# Acetyl-coenzyme A carboxylase carboxyl transferase subunit alpha (accA), Myxococcus xanthus

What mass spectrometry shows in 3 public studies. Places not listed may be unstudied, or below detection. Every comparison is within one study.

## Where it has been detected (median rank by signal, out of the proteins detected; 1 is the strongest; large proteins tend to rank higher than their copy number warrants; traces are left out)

cultured cells	no. 670 of 4300 (3 studies, 260 to 800)

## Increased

ddiA deletion vs wild type, in exponentially growing suspension cultures of Myxococcus xanthus DK1622 in CTT medium: 1.6x (n=4)
ddiA deletion vs wild type, both treated with mitomycin C for 5 h, in exponentially growing suspension cultures of Myxococcus xanthus DK1622 in CTT medium: 1.6x (n=4)